# CFHR4 Complement factor H-related protein 4, Homo sapiens

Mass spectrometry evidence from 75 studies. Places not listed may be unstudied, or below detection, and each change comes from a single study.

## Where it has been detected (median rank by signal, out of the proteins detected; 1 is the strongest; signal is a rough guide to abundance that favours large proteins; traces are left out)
* drain fluid [no. 390 of 1500 (1 study)]
* blood serum [no. 210 of 440 (11 studies, middle half 170 to 240)]
* blood plasma [no. 210 of 400 (31 studies, middle half 200 to 260)]
* follicular fluid [no. 400 of 980 (1 study)]
* aortic valve [no. 940 of 3800 (1 study)]
* amniotic fluid [no. 700 of 1800 (1 study)]
* urine [no. 690 of 1300 (2 studies, 270 to 1100)]
* cerebrospinal fluid [no. 720 of 1300 (3 studies, 720 to 980)]
* thrombus [no. 960 of 2300 (1 study)]
* carotid atherosclerotic plaque [no. 1600 of 4400 (1 study)]
* carotid artery [no. 1200 of 2200 (1 study)]
* thoracic aorta [no. 2500 of 6800 (1 study)]
* breast [no. 3300 of 7300 (1 study)]
* kidney tubules [no. 3000 of 5000 (1 study)]
* liver [no. 3800 of 7000 (2 studies, 3500 to 4100)]

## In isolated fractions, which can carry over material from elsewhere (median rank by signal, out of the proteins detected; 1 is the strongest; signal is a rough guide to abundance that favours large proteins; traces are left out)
* blood plasma, depleted of abundant proteins [no. 170 of 1200 (12 studies, middle half 130 to 330)]

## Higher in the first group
* blood plasma of adult humans | subacute spinal cord injury vs uninjured | 2× (n=15)
* serum from infants in a mother-infant cohort | 12 months of age vs 3 months of age | 1.8× (n=22)
* serum from human adults | ventilator-associated pneumonia vs healthy controls | 2.9× (n=4)
* urine of people in living kidney transplantation | recipients 4 weeks after transplantation vs donors before transplantation | 5.8× (n=23)
* urine of people in living kidney transplantation | recipients 1 year after transplantation vs donors before transplantation | 6.1× (n=4)

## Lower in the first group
* adrenal gland tissue from children | adrenocortical tumour vs normal adrenal tissue | 1.7× (n=32)
* amniotic fluid supernatant from human fetal pregnancies | myelomeningocele vs healthy fetuses | 1.8× (n=18)
* blood plasma of infants | biliary atresia vs healthy controls | 4× (n=9)
* plasma-derived extracellular vesicles from patients with visceral leishmaniasis | 1 month after liposomal amphotericin B treatment vs active disease before treatment | 2× (n=3, technical repeats)
* serum from women in the first trimester of pregnancy | future preeclampsia vs uncomplicated pregnancy | 1.9× (n=30)
* surgically resected breast tissue from patients with triple-negative breast cancer | triple-negative breast tumor vs matched adjacent non-tumor tissue | 3.7× (n=9)

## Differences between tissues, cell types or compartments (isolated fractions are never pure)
* Homo sapiens blood plasma | extracellular vesicles vs neat plasma | 2.6× higher (n=2, technical repeats)